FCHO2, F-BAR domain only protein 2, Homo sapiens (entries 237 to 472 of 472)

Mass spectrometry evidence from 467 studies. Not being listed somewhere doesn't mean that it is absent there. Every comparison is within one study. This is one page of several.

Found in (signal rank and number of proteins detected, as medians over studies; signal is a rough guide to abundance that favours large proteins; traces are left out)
cancer-associated fibroblasts — #4000 of 6700 (2 studies, 3700 to 4300)
lentoid bodies — #4500 of 8700 (1 study)
kidney endothelial cells — #4500 of 8500 (1 study)
jejunal enterocytes — #3800 of 6200 (1 study)
JHOC-5 cells — #4000 of 6900 (2 studies, 3200 to 4900)
MCF-7 cells — #4300 of 7800 (11 studies, middle half 3300 to 4700)
colorectal tumor — #3800 of 6100 (3 studies, 2200 to 3900)
HepG2 cells — #4400 of 8200 (9 studies, middle half 3000 to 4700)
HAP1 cells — #4200 of 7400 (6 studies, 3500 to 5800)
vertebra — #3700 of 5700 (1 study)
MIA PaCa-2 cells — #4100 of 6900 (4 studies, 3000 to 5700)
LM3 cells — #3600 of 5300 (1 study)
N/TERT-1 keratinocytes — #4100 of 6900 (1 study)
hepatic stellate cells — #4000 of 6400 (1 study)
COR-L24 cells — #4600 of 8500 (1 study)
EGI-1 cells — #3800 of 5800 (1 study)
liver endothelial cells — #4600 of 8400 (1 study)
LNCaP cells — #4700 of 8800 (1 study)
A375 cells — #4200 of 7100 (4 studies, 2100 to 4900)
valve interstitial cells — #4400 of 7600 (1 study)
aortic endothelial cells — #4700 of 8600 (1 study)
HEK293T cells — #4300 of 7300 (16 studies, middle half 3800 to 4700)
KM12C cells — #4200 of 6800 (1 study)
KYSE-270 cells — #4700 of 8300 (1 study)
LPS141 cells — #4200 of 6600 (1 study)
MFM223 and MDA-MB-231 cells — #4300 of 6900 (1 study)
Huh7 cells (Homo sapiens with Severe acute respiratory syndrome coronavirus 2) — #4500 of 7600 (1 study)
PC-3 cells — #4500 of 7500 (4 studies, 1800 to 4900)
Flp-In T-REx 293 cells — #4700 of 8300 (1 study)
brain endothelial cells — #4800 of 8500 (1 study)
SW620 cells — #4700 of 7900 (1 study)
SK-MEL-147 cells — #4700 of 8000 (1 study)
BLM cells — #4600 of 7700 (1 study)
jejunal mucosa — #4200 of 6400 (1 study)
HT-29 cells — #4800 of 8300 (4 studies, 2400 to 5200)
293T cells (Homo sapiens with Severe acute respiratory syndrome coronavirus 2) — #4700 of 7600 (1 study)
SU.86.86 cells — #4800 of 7900 (1 study)
iPSC-derived endothelial cells — #4400 of 6700 (1 study)
293T cells — #4700 of 7600 (1 study)
OCI-Ly1 cells — #4800 of 7900 (1 study)
HMC3 cells — #4900 of 8100 (2 studies, 4600 to 5100)
melanoma — #4700 of 7400 (2 studies, 4400 to 5000)
umbilical vein endothelial cells — #4400 of 6500 (1 study)
iPSC-derived neural cells — #5000 of 8300 (1 study)
U2OS cells — #4900 of 8000 (5 studies, 3800 to 5700)
blood outgrowth endothelial cells — #5000 of 8300 (1 study)
NALM-6 cells — #5000 of 8100 (1 study)
A431 cells — #4900 of 7900 (1 study)
A2780 cells — #4800 of 7600 (2 studies, 4200 to 5400)
TT cells — #5000 of 8100 (1 study)
iPSC-derived cardiomyocytes — #5200 of 8600 (2 studies, 4200 to 6100)
OPM-2 cells — #5000 of 8100 (1 study)
Huh7 cells (Homo sapiens with SARS coronavirus) — #4500 of 6500 (1 study)
cultured cancer cells — #5100 of 8300 (1 study)
induced neurons — #5100 of 8100 (2 studies, 3800 to 6300)
prostate cancer cells — #5600 of 9600 (1 study)
CD34+ hematopoietic stem/progenitor cells — #4700 of 7000 (1 study)
SW480 cells — #5200 of 8200 (2 studies, 4800 to 5600)
cholangiocytes — #5000 of 7500 (1 study)
cerebral organoids — #5200 of 7800 (1 study)
JJN-3 cells — #5400 of 8400 (1 study)
U-87 MG cells — #5200 of 7900 (2 studies, 5000 to 5400)
NCI-H929 cells — #5400 of 8500 (1 study)
medulloblastoma — #5300 of 7700 (2 studies, 4900 to 5600)
induced pluripotent stem cells — #5400 of 7800 (3 studies, 2700 to 5400)
PSN1 cells — #5800 of 8900 (1 study)
LS1034 cells — #5400 of 7900 (1 study)
NCI-H1975 cells — #5500 of 7900 (1 study)
embryonic stem cells — #6000 of 9300 (2 studies, 5700 to 6300)
head and neck squamous cell carcinoma tumor — #5900 of 9200 (1 study)
medulloblastoma tumor — #5700 of 8300 (1 study)
Merkel cell carcinoma xenograft tumor (Homo sapiens with Mus musculus) — #6600 of 11000 (1 study)

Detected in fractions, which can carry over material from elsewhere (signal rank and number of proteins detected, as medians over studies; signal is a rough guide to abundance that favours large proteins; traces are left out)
fibroblasts, organelles (Homo sapiens with Murine respirovirus) — #1400 of 6700 (1 study)
fibroblasts, organelles — #1400 of 6700 (1 study)
fibroblasts, nucleus (Homo sapiens with Murine respirovirus) — #1900 of 6600 (1 study)
fibroblasts, nucleus — #1900 of 6600 (1 study)

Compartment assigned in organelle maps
cytosol, including cytoskeleton (UniProt gives membrane and clathrin-coated pit) — HCC827 cells, NCI-H322 cells, U251 cells
cytosol (UniProt gives membrane and clathrin-coated pit) — SGBS preadipocytes, A549 cells

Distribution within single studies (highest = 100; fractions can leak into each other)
thyroid cancer cells 100, pleura cancer cell lines 92, biliary tract cancer cell lines 86, kidney cancer cell lines 79, down to haematopoietic and lymphoid cancer cell lines 23
BT-20 cells 100, HCC1419 cells 87, T47D cells 87, MCF7 cells 68, down to HCC38 cells 41
SUM185PE cells 100, MDA-MB-231 cells 69, MDA-MB-453 cells 65, MDA-MB-468 cells 53, down to HCC2157 cells 33
Kupffer cells 100, hepatic stellate cells 21, liver sinusoidal endothelial cells 19, hepatocytes 3
foreskin fibroblasts 100, induced pluripotent stem cells 55, embryoid bodies 35
foreskin fibroblasts 100, embryoid bodies 62, embryonic stem cells 42
embryoid bodies 100, foreskin fibroblasts 89, embryonic stem cells 57
COG-LL-394h cells 100, COG-LL-355h cells 92, REH cells 74, SUP-B15 cells 64, down to MOLT-16 cells 6
HUVEC 100, iPSC-derived endothelial cells 54, induced pluripotent stem cells 13
HLE cells 100, HLF cells 70, SNU-387 cells 64, HuH-1 cells 62, down to SNU-182 cells 30
Panc 10.05 cells 100, AsPC-1 cells 95, HPAC cells 47, PANC-1 cells 23, down to MIA PaCa-2 cells 10
GAMG cells 100, HepG2 cells 91, RKO cells 53, A549 cells 48, down to LNCaP cells 4
HLE cells 100, PH5CM-LTb1 cells 70, HLF cells 70, SNU-387 cells 64, down to SNU-182 cells 29
NIH:OVCAR-3 cells 100, IGROV1 cells 41, SK-OV-3 cells 36, JHOC-5 cells 34, down to KURAMOCHI cells 7

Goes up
BRAF-inhibitor-resistant human A375R melanoma cells selected with PLX4032; CR-1-31-B (10 nM, 36 h) vs DMSO: 1.6× (n=4)
human A549 lung adenocarcinoma cells; dexamethasone (1 µM, 48 h) vs untreated: 2.4× (n=4)
human acute myeloid leukaemia cells; TGS1 knockdown vs control shRNA: 2.8× (n=3)
primary human brain astrocytes cultured from healthy cortical tissue; SARS-CoV-2 infection vs mock: 1.4× (n=3)
human bone marrow reticulocytes vs human circulating reticulocytes isolated from peripheral blood; bone marrow (immature) reticulocytes vs circulating reticulocytes: 1.9× (n=4)
human Calu-3 cells; SARS-CoV-2 infection (24 h) vs mock: 1.5× (n=3)
embryoid bodies differentiated from human H9 embryonic stem cells vs human H9 embryonic stem cells; embryoid body differentiation vs undifferentiated stem cells: 1.5× (n=3)
embryoid bodies differentiated from human HS980 embryonic stem cells vs human HS980 embryonic stem cells; embryoid body differentiation vs undifferentiated stem cells: 1.7× (n=3)
human HT29 colorectal cancer cells; PHD2 and GSTP1 double knockout vs control: 1.9× (n=3)
induced hepatocytes differentiated from human iPSCs in culture vs human induced pluripotent stem cells; induced hepatocytes vs iPSCs, both control: 1.6× (n=5)
human iPSC-derived endothelial cells vs human induced pluripotent stem cells; iPSC-derived endothelial cells (day 21) vs undifferentiated iPSCs: 4× (n=3)
human induced pluripotent stem cells differentiated into keratinocytes in culture; day 17 of differentiation vs day 0: 2.8× (n=5)
human Ff-I01 iPSCs differentiated into hepatocyte-like cells in 2D culture; day 13 of differentiation vs day 0 iPSCs: 1.9× (n=3)
human Ff-I01 iPSCs differentiated into hepatocyte-like cells in 2D culture; day 17 of differentiation vs day 0 iPSCs: 2.2× (n=2)
human Ff-I01 iPSCs differentiated into hepatocyte-like cells in 2D culture; day 21 of differentiation vs day 0 iPSCs: 2.4× (n=3)
human jejunal enteroids derived from adult stem cells; apical-out suspension culture vs Matrigel culture, both in differentiation medium for 6 days: 2.7× (n=4)
lysosomes isolated by Lyso-IP from human K562 CRISPRi cells (total lysosomal extract); MYLIP knockdown vs non-targeting control: 1.4× (n=3)
human imatinib-resistant ImR K562 cells transduced with shRNA; LIN28A shRNA knockdown vs scrambled shRNA: 1.7× (n=3)
liver tissue from patients with hepatocellular carcinoma; hepatocellular carcinoma tumor vs adjacent non-tumor tissue: 2.1× (n=124)
human LNCaP cells grown in charcoal-stripped serum medium; 10 nM R1881 vs ethanol vehicle: 2.2× (n=3)
human MCF7 breast cancer cells; STARD7 shRNA knockdown vs control shRNA: 1.6× (n=3)
human MDA-MB-231BR breast cancer cells; Plasmax vs DMEM culture medium: quantified only in Plasmax (n=3)
primary human monocyte-derived macrophages differentiated in vitro from blood CD14+ monocytes; M2a (M-CSF, then IL-4 and IL-13) vs M1 (GM-CSF, then LPS and IFN-γ): 14× (n=4)
primary human monocyte-derived macrophages differentiated in vitro from blood CD14+ monocytes; M2c (M-CSF, then IL-10) vs M1 (GM-CSF, then LPS and IFN-γ): 14× (n=4)
monocyte-derived myeloid cells from healthy human blood donors; CAF-induced MDSC vs immature dendritic cells: 3.1× (n=3)
human PANC-1 pancreatic carcinoma cells; vvDD-IL2 vaccinia virus infection vs mock: 1.3× (n=4)
human ReNcell neural stem cells differentiated into neurons; day 8 vs day 0 of neuronal induction, 2D culture: 1.3× (n=2)
primary human retinal endothelial cells; miR-143 mimic vs scrambled control miRNA: 3× (n=4)
human SEM B-cell acute lymphoblastic leukemia cells carrying an auxin-inducible degron on CTCF; CTCF degradation by IAA (48 h) vs untreated: 1.8× (n=3)
human SU-DHL-6 diffuse large B cell lymphoma cells; EZH2 inhibitor vs DMSO: 1.6× (n=4)
human SU-DHL-6 diffuse large B cell lymphoma cells; DOT1L inhibitor plus EZH2 inhibitor vs DMSO: 1.7× (n=4)
culture supernatant of human THP-1 cells; TNF plus cycloheximide (24 h) vs before treatment: quantified only in 24 h (n=4)
PMA-differentiated human THP-1 macrophages vs human THP-1 cells; PMA-differentiated M0 macrophages vs undifferentiated THP-1 monocytes: 1.5× (n=3)

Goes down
human 22Rv1 prostate cancer cells vs human RWPE-1 benign prostate epithelial cells; 22Rv1 prostate cancer cells vs benign RWPE-1 cells, both in MEM: 1.6× (n=3)
human A549 cells; NS1 G184R vs NS1 G184 virus (F103/M106 background): 1.5× (n=6)
primary B cells isolated from human peripheral blood and cultured; EBV infection (2 days) vs uninfected: 1.5× (n=3)
primary B cells isolated from human peripheral blood and cultured; EBV infection (4 days) vs uninfected: 2.3× (n=3)
primary B cells isolated from human peripheral blood and cultured; EBV infection (7 days) vs uninfected: 3.2× (n=3)
primary B cells isolated from human peripheral blood and cultured; EBV infection (14 days) vs uninfected: 4.1× (n=3)
primary B cells isolated from human peripheral blood and cultured; EBV infection (28 days) vs uninfected: 6.1× (n=3)
human CRL-1620 brain cancer cells; Plasmax vs DMEM culture medium: quantified only in DMEM (n=3)
embryoid bodies differentiated from human hi12 iPSCs vs human hi12 induced pluripotent stem cells; embryoid bodies vs iPSCs: 1.6× (n=3)
human HEK293T cells; cysteine-free medium vs complete medium (24 h): 2.9× (n=4)
human HMC3 microglial cells; Torin2 (24 h) vs DMSO: 1.6× (n=3)
H9 human embryonic stem cells differentiating into induced neurons by NGN2 induction; day 8 vs day 0 of neuronal differentiation: 1.4× (n=2)
human iPSC-derived cells carrying doxycycline-inducible NGN2, cultured feeder-free; day 7 of neuronal induction vs undifferentiated iPSCs: 1.9× (n=3)
human iPSC-derived cells carrying doxycycline-inducible NGN2, cultured feeder-free; day 14 of neuronal induction vs undifferentiated iPSCs: 2× (n=3)
human induced pluripotent stem cells 201B7 vs human dermal fibroblasts HDF1388 in culture; iPSC 201B7 vs parental dermal fibroblasts: 4.5× (n=3)
human Ff-I01 iPSCs differentiated into hepatocyte-like cells in 2D culture; day 7 of differentiation vs day 0 iPSCs: 1.9× (n=3)
lysosomes isolated by Lyso-IP from human K562 CRISPRi cells (total lysosomal extract); ATP6V1E1 knockdown vs non-targeting control: 1.4× (n=3)
human LNCaP prostate cancer cells vs human RWPE-1 benign prostate epithelial cells; LNCaP prostate cancer cells vs benign RWPE-1 cells, both in MEM: 3.2× (n=3)
early-stage non-small cell lung cancer tumours; squamous cell carcinoma vs adenocarcinoma: 1.3× (n=32)
human MCF7 breast cancer cells; long-term estrogen-deprived (LTED) vs parental, both serum-starved and unstimulated: 1.5× (n=3)
human MDA-MB-231 breast cancer cells; CASP3 shRNA vs scrambled shRNA, 3 days after transduction: 1.3× (n=2)
WHO grade I meningioma tumour tissue from patients; formalin-fixed paraffin-embedded vs fresh frozen preservation: 1.6× (n=8)
surface proteins of human monocyte-derived macrophages differentiated in culture from CD14+ blood monocytes; interferon gamma (M1 polarisation) vs M-CSF-only control: 2.9× (n=2)
surface proteins of human monocyte-derived macrophages differentiated in culture from CD14+ blood monocytes; interleukin-4 (M2a polarisation) vs M-CSF-only control: 4.1× (n=2)
in vitro polarized macrophages derived from blood monocytes of healthy donors; M1 polarization (LPS + IFN-gamma) vs M2 polarization (IL-4 + IL-13): 2.1× (n=3)
human PaTu-8988T pancreatic cancer cells; 5 uM brequinar (24 h) vs DMSO: 1.3× (n=3)
human PC3 prostate cancer cells vs human RWPE-1 benign prostate epithelial cells; PC3 prostate cancer cells vs benign RWPE-1 cells, both in MEM: 2.2× (n=3)
human SH-SY5Y neuroblastoma cells; FT671 vs DMSO, undifferentiated: 2.3× (n=3)
human SKBR3 cells; 10-fold excess cysteine vs complete medium (24 h): 1.9× (n=3)
human SK-N-BE2 neuroblastoma cells; VZV infection (30 h) vs uninfected: quantified only in uninfected (n=4)
sonicate fluid from arthroplasty components removed at revision surgery from people; periprosthetic joint infection vs non-infectious arthroplasty failure: 2.8× (n=24)

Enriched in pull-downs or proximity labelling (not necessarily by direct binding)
His-tag pull-downs from cultured human cells; His-VAPA pull-down vs His-GFP alone: 42× (n=4)
BirA*-FLAG bait BioID streptavidin pull-downs from human Flp-In T-REx 293 cells; Kir2.1 Δ314-315 mutant BioID vs transmembrane control BioID: quantified only in Kir2.1 mutant (n=3)
anti-AAK1 immunoprecipitates from human hTERT RPE1 cells; anti-AAK1 IP from wild-type vs AAK1 knockout cells: 6.7× (n=4)
anti-FLAG pull-downs from human RCC4 cells; Flag-VHL pull-down vs control pull-down: 2.6× (n=3)

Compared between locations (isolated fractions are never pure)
Homo sapiens CD4+ T cells; nucleus vs cytosol, resting cells: 5.2× lower (n=3)
Homo sapiens CD4+ T cells; membrane/organelle fraction vs cytosol, resting cells: 3.3× lower (n=3)
Homo sapiens; fibroblasts vs iPSCs: 1.8× higher (n=3)
Homo sapiens; foreskin fibroblasts vs H9 embryonic stem cells: 2.4× higher (n=3)
Homo sapiens; foreskin fibroblasts vs HS980 embryonic stem cells: 1.6× higher (n=3)
human HEK293T cells expressing cleavable epitope-tagged REEP5; microsomes vs cell lysate: 1.6× lower (n=3)
human HEK293T cells expressing cleavable epitope-tagged SEC61b; microsomes vs cell lysate: 1.6× lower (n=3)
Homo sapiens; HLE cells vs PH5CH hepatocytes: 3× higher (n=3)
Homo sapiens; HT-29 cells vs iPSCs: 1.3× higher (n=3)
Homo sapiens; HUVECs vs iPSCs: 6.9× higher (n=3)
Homo sapiens; KURAMOCHI vs NIHOVCAR3 cells: 14× lower (n=6)

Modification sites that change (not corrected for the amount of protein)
S373 phosphorylation (Q0JRZ9): human cardiac myocytes (HCM) in culture; 10% serum (10 min) vs untreated: 44× lower (n=4)
S380 phosphorylation (Q0JRZ9): human cardiac myocytes (HCM) in culture; 10% serum (10 min) vs untreated: 5.5× lower (n=4)
S387 phosphorylation (Q0JRZ9): human cardiac myocytes (HCM) in culture; 10% serum (10 min) vs untreated: 1.5× lower (n=4)
S387 phosphorylation (Q0JRZ9): human NCI-H358 lung cancer cells; MRTX1257 (24 h) vs DMSO: 1.3× lower (n=4)
S387 phosphorylation (Q0JRZ9): human HaCaT cells; 10% serum (10 min) vs untreated: 1.8× lower (n=4)
S387 phosphorylation (Q0JRZ9): human HCT116 cells; Salmonella infection (30 min) vs uninfected: 3.5× lower (n=3)
S387 phosphorylation (Q0JRZ9): human HCT116 cells; Salmonella infection for 2 h vs 30 min: 2.5× higher (n=3)
S387 phosphorylation (Q0JRZ9): human foreskin fibroblast HFF-1 cells; monkeypox virus infection (24 h) vs mock: 2× higher (n=5)
S387 phosphorylation (Q0JRZ9): human ML-1 cells; 10% serum (10 min) vs untreated: 2.3× lower (n=4)
S387 phosphorylation (Q0JRZ9): human PANC-1 pancreatic carcinoma cells; vvDD-IL2 vaccinia virus infection vs mock: 1.6× higher (n=4)
S387 phosphorylation (Q0JRZ9): human RPE-1 retinal pigment epithelial cells; DYRK1A(WT)-SFB overexpression vs parental: 3.3× lower (n=4)
S387 phosphorylation (Q0JRZ9): human RPE-1 retinal pigment epithelial cells; kinase-dead DYRK1A(K188R)-SFB vs wild-type DYRK1A-SFB overexpression: 3.4× higher (n=4)
S387 and/or S391 phosphorylation (Q0JRZ9): human HMEC-1 microvascular endothelial cells; calcium ionophore-derived EVs (30 min) vs PBS: 2× lower (n=3)
S391 phosphorylation (Q0JRZ9): human HaCaT cells; 10% serum (10 min) vs untreated: 14× lower (n=4)
S391 phosphorylation (Q0JRZ9): human HCT116 cells; Salmonella infection (30 min) vs uninfected: 1.7× higher (n=3)
S394 phosphorylation (Q0JRZ9): human 5637 bladder cancer cells; hypoxia and glucose deprivation vs normoxia and glucose-replete: 2.2× higher (n=3)
S394 phosphorylation (Q0JRZ9): human 59M ovarian cancer cells; CT45 siRNA vs control siRNA, carboplatin: quantified only in siCT45 carboplatin (n=4)
S394 phosphorylation (Q0JRZ9): human DLD-1 cells; 10% serum (10 min) vs untreated: 2.1× lower (n=4)
S394 phosphorylation (Q0JRZ9): human H1944 lung adenocarcinoma cells grown after hormone deprivation; hydrocortisone (2.75 µM, 48 h) vs vehicle: 3.9× higher (n=3)
S394 phosphorylation (Q0JRZ9): human OE19 oesophageal adenocarcinoma cells; lapatinib (24 h) vs DMSO: 2.8× lower (n=3)
S394 phosphorylation (Q0JRZ9): human retinal pigment epithelial cells; okadaic acid vs untreated: 1.3× lower (n=3)
S394 phosphorylation (Q0JRZ9): human skin-derived mast cells cultured from skin; SCF (8 min) vs untreated: 2.8× lower (n=3)
S394 phosphorylation (Q0JRZ9): human skin-derived mast cells cultured from foreskin tissue; SCF (8 min) vs untreated: 2.8× lower (n=3)
S394 phosphorylation (Q0JRZ9): human pluripotent stem cells differentiating into cerebral organoids; 4 days vs 0 min of differentiation: 1.9× higher (n=4)
S394 phosphorylation (Q0JRZ9): human pluripotent stem cells differentiating into cerebral organoids; 8 days vs 0 min of differentiation: 1.7× higher (n=4)
S403 phosphorylation (Q0JRZ9): human 5637 bladder cancer cells; hypoxia and glucose deprivation vs normoxia and glucose-replete: 2× higher (n=3)
S403 phosphorylation (Q0JRZ9): human Jurkat T cells; activation for 18 h vs unstimulated: 1.6× lower (n=3)
S403 phosphorylation (Q0JRZ9): human OVCAR-8 ovarian cancer cells; brigatinib (2.5 µM, 1 h) vs untreated: 1.6× lower (n=3)
S403 phosphorylation (Q0JRZ9): differentiated human SGBS adipocytes at day 12; 2 µM rosiglitazone vs solvent control: 1.6× lower (n=4)
S403 phosphorylation (Q0JRZ9): human skin-derived mast cells cultured from skin; SCF (8 min) vs untreated: 1.7× lower (n=3)
S403 phosphorylation (Q0JRZ9): human skin-derived mast cells cultured from skin; SCF (30 min) vs untreated: 1.9× lower (n=3)
S403 phosphorylation (Q0JRZ9): human skin-derived mast cells cultured from foreskin tissue; SCF (8 min) vs untreated: 1.7× lower (n=3)
S403 phosphorylation (Q0JRZ9): human skin-derived mast cells cultured from foreskin tissue; SCF (30 min) vs untreated: 1.9× lower (n=3)
S403 phosphorylation (Q0JRZ9): human pluripotent stem cells differentiating into cerebral organoids; 4 days vs 0 min of differentiation: 1.4× higher (n=4)
S403 phosphorylation (Q0JRZ9): human pluripotent stem cells differentiating into cerebral organoids; 8 days vs 0 min of differentiation: 1.4× higher (n=4)
S403 phosphorylation (Q0JRZ9): human SU-DHL-4 cells; additional 10% serum (10 min) vs untreated: 1.8× lower (n=4)
S403 phosphorylation (Q0JRZ9): human T24 bladder cancer cells; hypoxia and glucose deprivation vs normoxia and glucose-replete: 2× higher (n=3)
S468 phosphorylation (Q0JRZ9): human skin-derived mast cells cultured from skin; SCF (30 min) vs untreated: 2.7× higher (n=3)
S468 phosphorylation (Q0JRZ9): human skin-derived mast cells cultured from foreskin tissue; SCF (30 min) vs untreated: 2.7× higher (n=3)
S478 phosphorylation (Q0JRZ9): differentiated human SGBS adipocytes at day 12; 2 µM rosiglitazone vs solvent control: 2.1× higher (n=4)
S488 phosphorylation (Q0JRZ9): human 59M ovarian cancer cells; CT45 siRNA vs control siRNA, carboplatin: 1.8× higher (n=4)
S488 phosphorylation (Q0JRZ9): human H1944 lung adenocarcinoma cells grown after hormone deprivation; hydrocortisone (2.75 µM, 48 h) vs vehicle: 2.5× higher (n=3)
S488 phosphorylation (Q0JRZ9): human HCT116 cells; Salmonella infection (30 min) vs uninfected: 1.6× lower (n=3)
S488 phosphorylation (Q0JRZ9): differentiated human SGBS adipocytes at day 12; 2 µM rosiglitazone vs solvent control: 2.3× higher (n=4)
S488 phosphorylation (Q0JRZ9): human SW837 colorectal cancer cells; MRTX1257 (72 h) vs DMSO: 1.3× higher (n=4)
S488 phosphorylation (Q0JRZ9): human U251 glioblastoma cells; 10 µM L41 (72 h) vs untreated: 2.5× lower (n=4)
S496 phosphorylation (Q0JRZ9): human 59M ovarian cancer cells; CT45 siRNA vs control siRNA, carboplatin: 1.8× higher (n=4)
S496 phosphorylation (Q0JRZ9): human cardiac myocytes (HCM) in culture; 10% serum (10 min) vs untreated: 51× higher (n=4)
S508 phosphorylation (Q0JRZ9): human 59M ovarian cancer cells; CT45 siRNA vs control siRNA, carboplatin: 2.7× higher (n=4)
S508 phosphorylation (Q0JRZ9): human ML-1 cells; 10% serum (10 min) vs untreated: 1.6× higher (n=4)
S533 phosphorylation (Q0JRZ9): human BT-474 cells; 10% serum (10 min) vs untreated: 9.3× lower (n=4)
S533 phosphorylation (Q0JRZ9): human OVCAR5 ovarian cancer cells; cisplatin for 24 h vs untreated, V5-CT45 cells: 1.6× lower (n=4)
S533 phosphorylation (Q0JRZ9): human pancreatic islets from an organ donor; GLP-1 (100 nM) vs buffer with 10 mM glucose: 3.1× lower (n=4)
T289 phosphorylation (Q0JRZ9): human BL-2 Burkitt lymphoma cells; 30 min anti-IgM stimulation vs unstimulated, both with DMSO solvent: 2.4× higher (n=2)
T289 phosphorylation (Q0JRZ9): human BT-474 cells; 10% serum (10 min) vs untreated: 8.8× lower (n=4)
T289 phosphorylation (Q0JRZ9): human HaCaT cells; 10% serum (10 min) vs untreated: 3× higher (n=4)
T385 phosphorylation (Q0JRZ9): human HCT116 cells; Salmonella infection (30 min) vs uninfected: 3.5× lower (n=3)
T385 phosphorylation (Q0JRZ9): human HCT116 cells; Salmonella infection (2 h) vs uninfected: 1.8× lower (n=3)
T385 phosphorylation (Q0JRZ9): human HCT116 cells; Salmonella infection for 2 h vs 30 min: 2.2× higher (n=3)
T453 phosphorylation (Q0JRZ9): human ML-1 cells; 10% serum (10 min) vs untreated: 39× higher (n=4)
T453 phosphorylation (Q0JRZ9): primary human monocyte-derived macrophages differentiated in vitro from blood CD14+ monocytes; M2a (M-CSF, then IL-4 and IL-13) vs M1 (GM-CSF, then LPS and IFN-γ): 8.7× higher (n=4)
T453 phosphorylation (Q0JRZ9): human skin-derived mast cells cultured from skin; SCF (8 min) vs untreated: 1.9× higher (n=3)
T453 phosphorylation (Q0JRZ9): human skin-derived mast cells cultured from skin; SCF (30 min) vs untreated: 2× higher (n=3)
T453 phosphorylation (Q0JRZ9): human skin-derived mast cells cultured from foreskin tissue; SCF (8 min) vs untreated: 1.9× higher (n=3)
T453 phosphorylation (Q0JRZ9): human skin-derived mast cells cultured from foreskin tissue; SCF (30 min) vs untreated: 2× higher (n=3)